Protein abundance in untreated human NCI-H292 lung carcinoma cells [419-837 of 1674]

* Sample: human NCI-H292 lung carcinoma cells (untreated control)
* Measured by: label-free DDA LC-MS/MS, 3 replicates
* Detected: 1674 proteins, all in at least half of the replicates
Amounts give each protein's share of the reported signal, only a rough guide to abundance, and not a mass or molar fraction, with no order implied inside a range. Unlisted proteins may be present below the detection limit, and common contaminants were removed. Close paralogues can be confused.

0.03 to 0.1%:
* ACP1 Low molecular weight phosphotyrosine protein phosphatase
* AGPS Alkyldihydroxyacetonephosphate synthase, peroxisomal
* AHSA1 Activator of 90 kDa heat shock protein ATPase homolog 1
* ALDH18A1 Delta-1-pyrroline-5-carboxylate synthase
* ALDH2 Aldehyde dehydrogenase, mitochondrial
* ANXA7 Annexin A7
* ARF4 ADP-ribosylation factor 4
* ARHGDIA Rho GDP-dissociation inhibitor 1
* ARPC2 Actin-related protein 2/3 complex subunit 2
* ATP5F1C ATP synthase F(1) complex subunit gamma, mitochondrial
* ATP5F1D ATP synthase F(1) complex subunit delta, mitochondrial
* ATP5PB ATP synthase peripheral stalk subunit b, mitochondrial
* ATXN10 Ataxin-10
* B4DLN1 Mitochondrial dicarboxylate carrier
* BUB3 Mitotic checkpoint protein BUB3
* C1QBP Complement component 1 Q subcomponent-binding protein, mitochondrial
* CAD Multifunctional protein CAD
* CAPG Macrophage-capping protein
* CAPN2 Calpain-2 catalytic subunit
* CAPZA1 F-actin-capping protein subunit alpha-1
* CAPZB F-actin-capping protein subunit beta
* CDC42 Cell division control protein 42 homolog
* CKMT1A Creatine kinase U-type, mitochondrial
* CSRP1 Cysteine and glycine-rich protein 1
* CUTA Protein CutA
* DARS1 Aspartate--tRNA ligase, cytoplasmic
* DCTN2 Dynactin subunit 2
* DDOST Dolichyl-diphosphooligosaccharide--protein glycosyltransferase 48 kDa subunit
* DDX21 Nucleolar RNA helicase 2
* DLAT Dihydrolipoyllysine-residue acetyltransferase component of pyruvate dehydrogenase complex, mitochondrial
* DLST Dihydrolipoyllysine-residue succinyltransferase component of 2-oxoglutarate dehydrogenase complex, mitochondrial
* DNAJB1 DnaJ homolog subfamily B member 1
* DPP3 Dipeptidyl peptidase 3
* DUT Deoxyuridine 5'-triphosphate nucleotidohydrolase, mitochondrial
* ECHS1 Enoyl-CoA hydratase, mitochondrial
* EIF3CL/EIF3C Eukaryotic translation initiation factor 3 subunit C-like protein
* EIF3F Eukaryotic translation initiation factor 3 subunit F
* EIF4B Eukaryotic translation initiation factor 4B
* EIF4G2 Eukaryotic translation initiation factor 4 gamma 2
* ERP29 Endoplasmic reticulum resident protein 29
* ESD S-formylglutathione hydrolase
* ESYT1 Extended synaptotagmin-1
* ESYT2 Extended synaptotagmin-2
* ETF1 Eukaryotic peptide chain release factor subunit 1
* FH Fumarate hydratase, mitochondrial
* FKBP4 Peptidyl-prolyl cis-trans isomerase FKBP4
* G3BP1 Ras GTPase-activating protein-binding protein 1
* GCN1 Stalled ribosome sensor GCN1
* GFPT1 Glutamine--fructose-6-phosphate aminotransferase [isomerizing] 1
* GLO1 Lactoylglutathione lyase
* GLRX3 Glutaredoxin-3
* GMPS GMP synthase [glutamine-hydrolyzing]
* GNB2 Guanine nucleotide-binding protein G(I)/G(S)/G(T) subunit beta-2
* GPX1 Glutathione peroxidase 1
* GSTK1 Glutathione S-transferase kappa 1
* GTF2I General transcription factor II-I
* HIBADH 3-hydroxyisobutyrate dehydrogenase, mitochondrial
* HMGB1 High mobility group protein B1
* HNRNPA3 Heterogeneous nuclear ribonucleoprotein A3
* HNRNPL Heterogeneous nuclear ribonucleoprotein L
* HNRNPUL2 Heterogeneous nuclear ribonucleoprotein U-like protein 2
* IARS1 Isoleucine--tRNA ligase, cytoplasmic
* ILF2 Interleukin enhancer-binding factor 2
* IMMT MICOS complex subunit MIC60
* IPO4 Importin-4
* ITGA3 Integrin alpha-3
* KARS1 Lysine--tRNA ligase
* LGALS3BP Galectin-3-binding protein
* LMAN2 Vesicular integral-membrane protein VIP36
* LRRC59 Leucine-rich repeat-containing protein 59
* LUC7L2 Putative RNA-binding protein Luc7-like 2
* MAP4 Microtubule-associated protein 4
* MATR3 Matrin-3
* MCM2 DNA replication licensing factor MCM2
* MCM7 DNA replication licensing factor MCM7
* MGST1 Microsomal glutathione S-transferase 1
* NASP Nuclear autoantigenic sperm protein
* NDUFS3 NADH dehydrogenase [ubiquinone] iron-sulfur protein 3, mitochondrial
* NIBAN2 Protein Niban 2
* NNMT Nicotinamide N-methyltransferase
* OLA1 Obg-like ATPase 1
* OXCT1 Succinyl-CoA:3-ketoacid coenzyme A transferase 1, mitochondrial
* P62158
* PABPC1 Polyadenylate-binding protein 1
* PARP1 Poly [ADP-ribose] polymerase 1
* PDCD6IP Programmed cell death 6-interacting protein
* PDHA1 Pyruvate dehydrogenase E1 component subunit alpha, somatic form, mitochondrial
* PGD 6-phosphogluconate dehydrogenase, decarboxylating
* PGM2 Phosphopentomutase
* PHGDH D-3-phosphoglycerate dehydrogenase
* PKP3 Plakophilin-3
* PLP2 Proteolipid protein 2
* PNP Purine nucleoside phosphorylase
* PPA2 Inorganic pyrophosphatase 2, mitochondrial
* PPL Periplakin
* PPP1R13L RelA-associated inhibitor
* PPP2CA Serine/threonine-protein phosphatase 2A catalytic subunit alpha isoform
* PPP2R1A Serine/threonine-protein phosphatase 2A 65 kDa regulatory subunit A alpha isoform
* PRMT1 Protein arginine N-methyltransferase 1
* PRPF19 Pre-mRNA-processing factor 19
* PSMA1 Proteasome subunit alpha type-1
* PSMA2 Proteasome subunit alpha type-2
* PSMA7 Proteasome subunit alpha type-7
* PSMB4 Proteasome subunit beta type-4
* PSMB6 Proteasome subunit beta type-6
* PSMC1 26S proteasome regulatory subunit 4
* PSMD1 26S proteasome non-ATPase regulatory subunit 1
* PSMD11 26S proteasome non-ATPase regulatory subunit 11
* PSMD3 26S proteasome non-ATPase regulatory subunit 3
* PSMD6 26S proteasome non-ATPase regulatory subunit 6
* QARS1 Glutamine--tRNA ligase
* RPL10A Large ribosomal subunit protein uL1
* RPL11 Large ribosomal subunit protein uL5
* RPL21 Large ribosomal subunit protein eL21
* RPL23 Large ribosomal subunit protein uL14
* RPL27 Large ribosomal subunit protein eL27
* RPL9 Large ribosomal subunit protein uL6
* RPS10 Small ribosomal subunit protein eS10
* RPS15A Small ribosomal subunit protein uS8
* RPS20 Small ribosomal subunit protein uS10
* RUVBL2 RuvB-like 2
* SARNP SAP domain-containing ribonucleoprotein
* SEC31A Protein transport protein Sec31A
* SEPTIN11 Septin-11
* SF3B2 Splicing factor 3B subunit 2
* SFXN1 Sideroflexin-1
* SNRNP200 U5 small nuclear ribonucleoprotein 200 kDa helicase
* SNRPD2 Small nuclear ribonucleoprotein Sm D2
* SORD Sorbitol dehydrogenase
* STAT1 Signal transducer and activator of transcription 1-alpha/beta
* TNPO1 Transportin-1
* TRIM29 Tripartite motif-containing protein 29
* TUBB3 Tubulin beta-3 chain
* TXNDC5 Thioredoxin domain-containing protein 5
* TXNRD1 Thioredoxin reductase 1, cytoplasmic
* UBA6 Ubiquitin-like modifier-activating enzyme 6
* UCHL1 Ubiquitin carboxyl-terminal hydrolase isozyme L1
* USP9X Ubiquitin carboxyl-terminal hydrolase 9X
* XPO1 Exportin-1
* YBX1 Y-box-binding protein 1
* YWHAH 14-3-3 protein eta

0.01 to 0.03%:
* ABCE1 ATP-binding cassette sub-family E member 1
* ABCF1 ATP-binding cassette sub-family F member 1
* ACADS Short-chain specific acyl-CoA dehydrogenase, mitochondrial
* ACO2 Aconitate hydratase, mitochondrial
* ACSF2 Medium-chain acyl-CoA ligase ACSF2, mitochondrial
* ACTR1A Alpha-centractin
* ADSS2 Adenylosuccinate synthetase isozyme 2
* AIFM1 Apoptosis-inducing factor 1, mitochondrial
* AIMP1 Aminoacyl tRNA synthase complex-interacting multifunctional protein 1
* AIMP2 Aminoacyl tRNA synthase complex-interacting multifunctional protein 2
* AIP AH receptor-interacting protein
* AK2 Adenylate kinase 2, mitochondrial
* AKR1A1 Aldo-keto reductase family 1 member A1
* AKR1B1 Aldo-keto reductase family 1 member B1
* ALDH16A1 Aldehyde dehydrogenase family 16 member A1
* ALDH3A2 Aldehyde dehydrogenase family 3 member A2
* ALDOC Fructose-bisphosphate aldolase C
* ALYREF THO complex subunit 4
* ANP32A Acidic leucine-rich nuclear phosphoprotein 32 family member A
* ANXA8 Annexin A8
* ANXA8L1 Annexin A8-like protein 1
* AP2B1 AP-2 complex subunit beta
* APEH Acylamino-acid-releasing enzyme
* API5 Apoptosis inhibitor 5
* ARHGDIB Rho GDP-dissociation inhibitor 2
* ARL6IP5 PRA1 family protein 3
* ATP1B1 Sodium/potassium-transporting ATPase subunit beta-1
* ATP5PF ATP synthase peripheral stalk subunit F6, mitochondrial
* BAG3 BAG family molecular chaperone regulator 3
* BANF1 Barrier-to-autointegration factor
* BTF3 Transcription factor BTF3
* BZW1 eIF5-mimic protein 2
* CACYBP Calcyclin-binding protein
* CAPRIN1 Caprin-1
* CAST Calpastatin
* CAV1 Caveolin-1
* CAVIN1 Caveolae-associated protein 1
* CCAR2 Cell cycle and apoptosis regulator protein 2
* CD59 CD59 glycoprotein
* CD9 CD9 antigen
* CDC37 Hsp90 co-chaperone Cdc37
* CDK1 Cyclin-dependent kinase 1
* CDK6 Cyclin-dependent kinase 6
* CHD4 Chromodomain-helicase-DNA-binding protein 4
* CHLSN Protein cholesin
* CKAP4 Cytoskeleton-associated protein 4
* CKAP5 Cytoskeleton-associated protein 5
* CNBP CCHC-type zinc finger nucleic acid binding protein
* CNN3 Calponin-3
* COASY Bifunctional coenzyme A synthase
* COPS2 COP9 signalosome complex subunit 2
* COPS4 COP9 signalosome complex subunit 4
* COPS8 COP9 signalosome complex subunit 8
* COX5B Cytochrome c oxidase subunit 5B, mitochondrial
* COX6B1 Cytochrome c oxidase subunit 6B1
* CPNE3 Copine-3
* CPT1A Carnitine O-palmitoyltransferase 1, liver isoform
* CSDE1 Cold shock domain-containing protein E1
* CSTF2 Cleavage stimulation factor subunit 2
* CTPS1 CTP synthase 1
* CYRIB CYFIP-related Rac1 interactor B
* DAZAP1 DAZ-associated protein 1
* DBNL Drebrin-like protein
* DCPS m7GpppX diphosphatase
* DDX1 ATP-dependent RNA helicase DDX1
* DDX17 Probable ATP-dependent RNA helicase DDX17
* DDX39A ATP-dependent RNA helicase DDX39A
* DDX46 Probable ATP-dependent RNA helicase DDX46
* DEK Protein DEK
* DHTKD1 2-oxoadipate dehydrogenase complex component E1
* DIAPH1 Protein diaphanous homolog 1
* DNAJA1 DnaJ homolog subfamily A member 1
* DNM1L Dynamin-1-like protein
* ECI1 Enoyl-CoA delta isomerase 1, mitochondrial
* EFTUD2 116 kDa U5 small nuclear ribonucleoprotein component
* EHD2 EH domain-containing protein 2
* EIF2AK2 Interferon-induced, double-stranded RNA-activated protein kinase
* EIF2S2 Eukaryotic translation initiation factor 2 subunit 2
* EIF3D Eukaryotic translation initiation factor 3 subunit D
* EIF3E Eukaryotic translation initiation factor 3 subunit E
* EIF3K Eukaryotic translation initiation factor 3 subunit K
* EIF3L Eukaryotic translation initiation factor 3 subunit L
* EIF4A3 Eukaryotic initiation factor 4A-III
* EIF4H Eukaryotic translation initiation factor 4H
* ELAVL1 ELAV-like protein 1
* ERAP1 Endoplasmic reticulum aminopeptidase 1
* ERMP1 Endoplasmic reticulum metallopeptidase 1
* ERO1A ERO1-like protein alpha
* ERP44 Endoplasmic reticulum resident protein 44
* ESRP1 Epithelial splicing regulatory protein 1
* FAF2 FAS-associated factor 2
* FARSA Phenylalanine--tRNA ligase alpha subunit
* FHL2 Four and a half LIM domains protein 2
* FLOT1 Flotillin-1
* G3BP2 Ras GTPase-activating protein-binding protein 2
* GAA Lysosomal alpha-glucosidase
* GATD3 Glutamine amidotransferase-like class 1 domain-containing protein 3, mitochondrial
* GBE1 1,4-alpha-glucan-branching enzyme
* GLOD4 Glyoxalase domain-containing protein 4
* GLUL Glutamine synthetase
* GNAI2 Guanine nucleotide-binding protein G(i) subunit alpha-2
* GNAS Guanine nucleotide-binding protein G(s) subunit alpha isoforms XLas
* GNPDA1 Glucosamine-6-phosphate deaminase 1
* GNPNAT1 Glucosamine 6-phosphate N-acetyltransferase
* GOLPH3 Golgi phosphoprotein 3
* GPD2 Glycerol-3-phosphate dehydrogenase, mitochondrial
* GRSF1 G-rich sequence factor 1
* GSTO1 Glutathione S-transferase omega-1
* H4C1 Histone H4
* HDGF Hepatoma-derived growth factor
* HDLBP Vigilin
* HEBP1 Heme-binding protein 1
* HINT1 Adenosine 5'-monophosphoramidase HINT1
* HLA-A HLA class I histocompatibility antigen, A alpha chain
* HM13 Signal peptide peptidase
* HNRNPC Heterogeneous nuclear ribonucleoproteins C1/C2
* HNRNPH1 Heterogeneous nuclear ribonucleoprotein H
* HPRT1 Hypoxanthine-guanine phosphoribosyltransferase
* HSPBP1 Hsp70-binding protein 1
* IARS2 Isoleucine--tRNA ligase, mitochondrial
* IDH2 Isocitrate dehydrogenase [NADP], mitochondrial
* IDH3A Isocitrate dehydrogenase [NAD] subunit alpha, mitochondrial
* IL18 Interleukin-18
* INF2 Inverted formin-2
* IPO9 Importin-9
* ISOC2 Isochorismatase domain-containing protein 2
* ITGA2 Integrin alpha-2
* ITGA6 Integrin alpha-6
* KPNA2 Importin subunit alpha-1
* LAMP1 Lysosome-associated membrane glycoprotein 1
* LARS1 Leucine--tRNA ligase, cytoplasmic
* LETM1 Mitochondrial proton/calcium exchanger protein
* LGALS1 Galectin-1
* LMNB1 Lamin-B1
* LONP1 Lon protease homolog, mitochondrial
* MAT2A S-adenosylmethionine synthase isoform type-2
* MAT2B Methionine adenosyltransferase 2 subunit beta
* MCM3 DNA replication licensing factor MCM3
* MCM5 DNA replication licensing factor MCM5
* MCTS1 Malignant T-cell-amplified sequence 1
* ME2 NAD-dependent malic enzyme, mitochondrial
* METAP2 Methionine aminopeptidase 2
* MOV10 Helicase MOV-10
* MTCH2 Mitochondrial carrier homolog 2
* MYBBP1A Myb-binding protein 1A
* MYO1C Unconventional myosin-Ic
* NAMPT Nicotinamide phosphoribosyltransferase
* NANS N-acetylneuraminate-9-phosphate synthase
* NAP1L1 Nucleosome assembly protein 1-like 1
* NAPA Alpha-soluble NSF attachment protein
* NAPRT Nicotinate phosphoribosyltransferase
* NDUFA4 Cytochrome c oxidase subunit NDUFA4
* NDUFS1 NADH-ubiquinone oxidoreductase 75 kDa subunit, mitochondrial
* NDUFS2 NADH dehydrogenase [ubiquinone] iron-sulfur protein 2, mitochondrial
* NIPSNAP2 Protein NipSnap homolog 2
* NIT2 Omega-amidase NIT2
* NNT NAD(P) transhydrogenase, mitochondrial
* NOLC1 Nucleolar and coiled-body phosphoprotein 1
* NUDT21 Cleavage and polyadenylation specificity factor subunit 5
* NUDT5 ADP-sugar pyrophosphatase
* NUP155 Nuclear pore complex protein Nup155
* NUP160 Nuclear pore complex protein Nup160
* NUP205 Nuclear pore complex protein Nup205
* NUP37 Nucleoporin Nup37
* NUP93 Nuclear pore complex protein Nup93
* NUTF2 Nuclear transport factor 2
* PACSIN3 Protein kinase C and casein kinase substrate in neurons protein 3
* PAFAH1B2 Platelet-activating factor acetylhydrolase IB subunit alpha2
* PC Pyruvate carboxylase, mitochondrial
* PCMT1 Protein-L-isoaspartate(D-aspartate) O-methyltransferase
* PDCD10 Programmed cell death protein 10
* PDCD4 Programmed cell death protein 4
* PDCD5 Programmed cell death protein 5
* PDCD6 Programmed cell death protein 6
* PDLIM5 PDZ and LIM domain protein 5
* PDLIM7 PDZ and LIM domain protein 7
* PDS5A Sister chromatid cohesion protein PDS5 homolog A
* PPM1G Protein phosphatase 1G
* PPP1CA Serine/threonine-protein phosphatase PP1-alpha catalytic subunit
* PPP1CB Serine/threonine-protein phosphatase PP1-beta catalytic subunit
* PPP1R14B Protein phosphatase 1 regulatory subunit 14B
* PPT1 Palmitoyl-protein thioesterase 1
* PRDX4 Peroxiredoxin-4
* PRKAR2A cAMP-dependent protein kinase type II-alpha regulatory subunit
* PRPF8 Pre-mRNA-processing-splicing factor 8
* PSMA3 Proteasome subunit alpha type-3
* PSMB3 Proteasome subunit beta type-3
* PSMB5 Proteasome subunit beta type-5
* PSMB7 Proteasome subunit beta type-7
* PSMC2 26S proteasome regulatory subunit 7
* PSMC5 26S proteasome regulatory subunit 8
* PSMD14 26S proteasome non-ATPase regulatory subunit 14
* PSMD7 26S proteasome non-ATPase regulatory subunit 7
* PSMD9 26S proteasome non-ATPase regulatory subunit 9
* PSME3 Proteasome activator complex subunit 3
* PUF60 Poly(U)-binding-splicing factor PUF60
* RAB14 Ras-related protein Rab-14
* RAB1B Ras-related protein Rab-1B
* RAB6A Ras-related protein Rab-6A
* RANBP2 E3 SUMO-protein ligase RanBP2
* RBM14 RNA-binding protein 14
* RBMX RNA-binding motif protein, X chromosome
* RCC2 Protein RCC2
* RECQL ATP-dependent DNA helicase Q1
* REXO2 Oligoribonuclease, mitochondrial
* RO60 RNA-binding protein RO60
* RPL19 Large ribosomal subunit protein eL19
* RPL22L1 Ribosomal protein eL22-like
* RPL24 Large ribosomal subunit protein eL24
* RPL28 Large ribosomal subunit protein eL28
* RRBP1 Ribosome-binding protein 1
* RTN4 Reticulon-4
* S100A16 Protein S100-A16
* SAE1 SUMO-activating enzyme subunit 1
* SARG Specifically androgen-regulated gene protein
* SCARB2 Lysosome membrane protein 2
* SCP2 Sterol carrier protein 2
* SCRN1 Secernin-1
* SEC22B Vesicle-trafficking protein SEC22b
* SF1 Splicing factor 1
* SF3B1 Splicing factor 3B subunit 1
* SLC1A5 Neutral amino acid transporter B(0)
* SLC27A2 Long-chain fatty acid transport protein 2
* SLIRP SRA stem-loop-interacting RNA-binding protein, mitochondrial
* SNRNP70 U1 small nuclear ribonucleoprotein 70 kDa
* SNRPA1 U2 small nuclear ribonucleoprotein A'
* SNRPD1 Small nuclear ribonucleoprotein Sm D1
* SNRPD3 Small nuclear ribonucleoprotein Sm D3
* SNRPE Small nuclear ribonucleoprotein E
* SPCS2 Signal peptidase complex subunit 2
* SPR Sepiapterin reductase
* SRRT Serrate RNA effector molecule homolog
* SRSF2 Serine/arginine-rich splicing factor 2
* SSR4 Translocon-associated protein subunit delta
* ST13 Hsc70-interacting protein
* STAT3 Signal transducer and activator of transcription 3
* STK24 Serine/threonine-protein kinase 24
* STMN1 Stathmin
* STRAP Serine-threonine kinase receptor-associated protein
* SUCLA2 Succinate--CoA ligase [ADP-forming] subunit beta, mitochondrial
* SUCLG1 Succinate--CoA ligase [ADP/GDP-forming] subunit alpha, mitochondrial
* SUCLG2 Succinate--CoA ligase [GDP-forming] subunit beta, mitochondrial
* SURF4 Surfeit locus protein 4
* SWAP70 Switch-associated protein 70
* TAGLN Transgelin
* TARDBP TAR DNA-binding protein 43
* TBL2 Transducin beta-like protein 2
* TCOF1 Treacle protein
* TES Testin
* TFG Protein TFG
* TKFC Triokinase/FMN cyclase
* TM9SF2 Transmembrane 9 superfamily member 2
* TMED10 Transmembrane emp24 domain-containing protein 10
* TMX1 Thioredoxin-related transmembrane protein 1
* TOMM70 Mitochondrial import receptor subunit TOM70
* TOR1AIP1 Torsin-1A-interacting protein 1
* TPT1 Translationally-controlled tumor protein
* TRIM16 Tripartite motif-containing protein 16
* TRIP6 Thyroid receptor-interacting protein 6
* TSFM Elongation factor Ts, mitochondrial
* TXNDC17 Thioredoxin domain-containing protein 17
* U2AF2 Splicing factor U2AF 65 kDa subunit
* UBA2 SUMO-activating enzyme subunit 2
* UBE2K Ubiquitin-conjugating enzyme E2 K
* UBE2V1 Ubiquitin-conjugating enzyme E2 variant 1
* UFL1 E3 UFM1-protein ligase 1
* UGGT1 UDP-glucose:glycoprotein glucosyltransferase 1
* UGP2 UTP--glucose-1-phosphate uridylyltransferase
* UPF1 Regulator of nonsense transcripts 1
* UQCRFS1 Cytochrome b-c1 complex subunit Rieske, mitochondrial
* USO1 General vesicular transport factor p115
* USP14 Ubiquitin carboxyl-terminal hydrolase 14
* USP7 Ubiquitin carboxyl-terminal hydrolase 7
* VAV2 Guanine nucleotide exchange factor VAV2
* VBP1 Prefoldin subunit 3
* VPS26A Vacuolar protein sorting-associated protein 26A
* VPS29 Vacuolar protein sorting-associated protein 29
* WARS1 Tryptophan--tRNA ligase, cytoplasmic